## Gallus gallus Proteasome activator complex subunit 1 (PSME1)

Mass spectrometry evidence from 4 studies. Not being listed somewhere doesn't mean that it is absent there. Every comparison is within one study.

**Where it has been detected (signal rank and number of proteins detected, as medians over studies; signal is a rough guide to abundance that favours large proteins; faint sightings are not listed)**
* liver: no. 450 of 5300 (1 study)
* breast muscle: no. 210 of 400 (1 study)
* blood plasma: no. 400 of 660 (1 study)
* brain: no. 3300 of 6300 (1 study)

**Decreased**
* resilient vs susceptible birds, 48 h after H7N1 HPAIV infection, in blood plasma of Ross 308 broiler chickens: 2.5-fold (n=2)